Title: Protein abundance in human Caco2 intestinal epithelial cells exposed or not to Entamoeba histolytica or its Igl lectin subunit (1 to 324 of 6805)

Caco2 is a human colorectal adenocarcinoma line widely used as a model of the intestinal epithelial barrier. Here the cells were incubated for one hour with trophozoites of the amoeba Entamoeba histolytica, the parasite that causes amoebic colitis, or for 24 hours with the purified native intermediate subunit (Igl) of its Gal/GalNAc lectin, each alongside a matching medium-only control. The trophozoites were washed away before the cells were lysed, and the whole-cell proteins from all four conditions are considered together.

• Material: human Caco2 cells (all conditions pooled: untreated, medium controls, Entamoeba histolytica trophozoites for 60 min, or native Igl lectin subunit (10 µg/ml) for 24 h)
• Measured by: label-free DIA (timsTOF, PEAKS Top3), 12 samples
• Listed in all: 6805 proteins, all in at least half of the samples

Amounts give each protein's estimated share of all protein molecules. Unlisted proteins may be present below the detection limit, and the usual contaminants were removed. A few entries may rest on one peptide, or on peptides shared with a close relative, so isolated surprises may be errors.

• GAPDH  0.81%
• LDHB  0.44%
• GSTP1  0.34%
• CALM1  0.33%
• CALM2  0.33%
• CALM3  0.33%
• TPI1  0.31%
• ENO1  0.31%
• HSPA8  0.3%
• PKM  0.29%
• HSP90AA1  0.28%
• AHCY  0.26%
• ACAA1  0.25%
• RAN  0.24%
• YWHAE  0.24%
• YWHAB  0.23%
• CFL1  0.23%
• LDHA  0.22%
• PTMA  0.22%
• PPIA  0.22%
• ALDOA  0.21%
• PRDX1  0.2%
• PRDX6  0.2%
• KRT8  0.2%
• CKB  0.19%
• GPI  0.19%
• CALR  0.18%
• P4HB  0.18%
• PGK1  0.18%
• HSP90AB1  0.18%
• EEF2  0.18%
• YWHAZ  0.18%
• NME2  0.17%
• GIPC1  0.17%
• HSPA5  0.16%
• IDH1  0.16%
• MDH1  0.16%
• NPM1  0.15%
• PDIA3  0.15%
• PFN1  0.15%
• PGAM1  0.15%
• KRT19  0.15%
• SRRM2  0.15%
• TRAP1  0.14%
• KPNB1  0.14%
• DDX21  0.14%
• TXN  0.14%
• YWHAQ  0.14%
• CLTC  0.14%
• EEF1A1  0.14%
• EEF1A1P5  0.14%
• PARK7  0.14%
• NME1  0.13%
• TPM3  0.13%
• HSPE1  0.13%
• RAB3GAP2  0.13%
• MDH2  0.13%
• SDAD1  0.13%
• RPS2  0.13%
• GLUD1  0.13%
• SET  0.13%
• PGAM2  0.13%
• RPS25  0.13%
• HSPA9  0.13%
• HMGB1  0.12%
• GDI2  0.12%
• COPA  0.12%
• XRCC6  0.12%
• LMNA  0.12%
• HSPD1  0.12%
• STOM  0.12%
• HSP90B1  0.12%
• PSAP  0.11%
• MACF1  0.11%
• ANXA5  0.11%
• CLIC1  0.11%
• TPM4  0.11%
• EIF4G1  0.11%
• DSP  0.11%
• FLNA  0.11%
• TBC1D9B  0.11%
• PRR14L  0.11%
• TFRC  0.11%
• UBE2O  0.11%
• RNF40  0.11%
• RPS7  0.11%
• TUBA4B  0.1%
• TAGLN2  0.1%
• CEP97  0.1%
• TOP2A  0.1%
• PKP2  0.1%
• TALDO1  0.1%
• EIF3CL  0.1%
• EIF3C  0.1%
• ANKMY2  0.1%
• TKT  0.1%
• ARHGDIA  0.099%
• KRT18  0.099%
• PDIA6  0.099%
• LRRFIP1  0.098%
• ANXA3  0.097%
• PPA1  0.097%
• COL12A1  0.096%, seen in 11 of 12
• PSMA6  0.094%
• CARMIL1  0.094%
• PAICS  0.094%
• CPS1  0.093%
• EEF1G  0.093%
• CCDC88A  0.093%
• AARS1  0.093%
• HSPA7  0.093%
• HSPA6  0.093%
• HSPA4  0.093%
• SSB  0.092%
• RRM1  0.092%
• SETSIP  0.091%
• PEBP1  0.091%
• ST13  0.091%
• GLUD2  0.091%
• SERPINH1  0.09%
• NUDCD1  0.09%
• ROGDI  0.09%, seen in 11 of 12
• FAM98A  0.09%
• PLEC  0.09%
• DLD  0.089%
• PCBD1  0.088%
• AHNAK  0.088%
• PDIA4  0.087%
• FKBP4  0.087%
• MYCBP2  0.086%
• FASN  0.086%
• CCZ1  0.085%
• CCZ1B  0.085%
• TBC1D4  0.085%
• VIPAS39  0.085%
• ECHS1  0.084%
• TMSB10  0.084%
• RAB5C  0.084%
• DSTN  0.084%
• YLPM1  0.084%
• HMGB1P1  0.084%
• MYH9  0.083%
• CSE1L  0.083%
• ACTN4  0.082%
• UGDH  0.082%
• GCN1  0.082%
• HNRNPU  0.081%
• GOLGB1  0.081%
• PGD  0.081%
• MCM2  0.08%
• TMSB4X  0.08%
• SPTBN1  0.08%
• PTPN11  0.079%
• FAM83H  0.079%
• GSTO1  0.079%
• SOD1  0.079%
• COL4A1  0.079%
• TTF2  0.079%
• CXADR  0.078%
• FLNB  0.078%
• PSMB5  0.078%
• MYOF  0.078%
• AFDN  0.077%
• PSMD2  0.077%
• ATP5F1B  0.077%
• DBI  0.076%
• PGAM4  0.076%
• ASCC3  0.076%
• METAP2  0.075%
• DPP7  0.075%
• ARF1  0.075%
• ARF3  0.075%
• RABL6  0.075%
• DYNC1H1  0.075%
• HADHA  0.075%
• NELFE  0.075%
• ATIC  0.074%
• ARMCX3  0.074%
• SMC3  0.073%
• ZNF420  0.073%
• ARIH1  0.073%
• ST13P4  0.073%
• PDLIM7  0.072%
• EFL1  0.072%
• GNL1  0.072%
• ST13P5  0.071%
• ATPAF2  0.071%
• HNRNPK  0.07%
• NSD3  0.07%
• GOT1  0.07%
• HELZ2  0.069%
• CHORDC1  0.068%
• COPB2  0.068%
• CTNNA1  0.068%
• TBCA  0.068%
• NUP133  0.068%
• SETX  0.068%
• PSMA5  0.068%
• APRT  0.067%
• ANXA6  0.067%
• NCL  0.067%
• MAPK3  0.067%
• RBBP5  0.067%
• RRBP1  0.067%
• SERBP1  0.067%
• MAPRE1  0.067%
• CAD  0.067%
• AGR2  0.066%
• TUBB  0.066%
• CC2D1A  0.066%
• STIP1  0.066%
• PSMA1  0.066%
• GALE  0.066%
• ERP29  0.065%
• PSMA7  0.065%
• TET3  0.065%
• NCOR1  0.064%
• AP2A2  0.064%
• ERLIN1  0.064%
• WDR1  0.064%
• ACTL6A  0.064%
• USP9X  0.064%
• SMC4  0.064%
• CTSD  0.063%
• EP300  0.063%
• ACTBL2  0.063%
• EIF6  0.063%
• ANXA2P2  0.063%
• ANXA2  0.063%
• VCPIP1  0.063%
• CARHSP1  0.063%
• CCT8  0.062%
• TUT4  0.062%
• CDON  0.062%
• PUS1  0.062%
• GANAB  0.062%
• MYO6  0.062%
• NSUN2  0.062%
• RACK1  0.062%
• PRPS1  0.062%
• MYL6  0.061%
• VCP  0.061%
• G6PD  0.061%
• COX4I1  0.06%
• RCC2  0.06%
• DIDO1  0.06%
• AK4  0.06%
• PRKCSH  0.06%
• PCBP1  0.06%
• GOT2  0.059%
• KIF13A  0.059%
• XRCC5  0.059%
• SF3B2  0.059%
• IQCB1  0.059%
• NQO2  0.059%
• CPSF1  0.058%
• SRP72  0.058%
• NOP58  0.058%
• PSMA8  0.058%
• CCT5  0.058%
• PLEKHH3  0.058%
• PSPC1  0.058%
• FDPS  0.058%
• ZNG1C  0.057%
• ZNG1A  0.057%
• ZNG1F  0.057%
• ZNG1E  0.057%
• SLTM  0.057%
• TPT1  0.057%
• CAP1  0.057%
• SUPT6H  0.057%
• FTSJ3  0.057%
• PRDX3  0.057%
• VCL  0.057%
• ATL3  0.057%
• TUBB6  0.057%
• RPS8  0.057%
• YWHAG  0.057%
• ATAD3B  0.057%
• SPAG5  0.056%
• TRIM28  0.056%
• MTHFD1  0.056%
• HSPA1B  0.056%
• HSPA1A  0.056%
• RAB32  0.056%
• NHERF1  0.056%
• CSTB  0.056%
• PCNA  0.056%
• GNS  0.055%
• UGP2  0.055%
• RNASEH2A  0.055%
• FXN  0.055%
• DCAF10  0.055%
• HSP90AA5P  0.055%
• TPR  0.055%
• ZC3H14  0.055%
• PTGES3  0.055%
• RBM22  0.055%
• CCT2  0.054%
• HSPH1  0.054%
• KIAA1671  0.054%
• COL6A1  0.054%
• MARCKS  0.054%
• MFN2  0.054%
• VIL1  0.054%
• CEP72  0.054%
• LMO7  0.054%
• ACTG1  0.054%
• RPL27  0.054%
• CAST  0.054%
• PHGDH  0.054%
• MRPL13  0.054%
• PRMT1  0.054%
• SMC5  0.054%
• CDC42BPG  0.053%
• SRSF3  0.053%
• CLIC4  0.053%
• PRKDC  0.053%
• TUFM  0.053%
• PSMC6  0.053%
• LGALS3  0.053%
• PPP1R2  0.052%
• ACTB  0.052%
• SMCHD1  0.052%

Glycolytic enzymes dominate the top of the list: GAPDH, triosephosphate isomerase, alpha-enolase, pyruvate kinase, aldolase A, phosphoglycerate kinase, glucose-6-phosphate isomerase and both lactate dehydrogenase chains. Keratins 8 and 19, the intermediate filaments of simple epithelia, rank high as expected for this line, alongside chaperones such as HSC70, HSP90 and BiP. Only human sequences were searched, so any amoeba proteins left after washing would not be detected. Values are each protein's share of the total protein signal, not absolute amounts. The replicates are cultures of a single cell line and therefore come from one donor.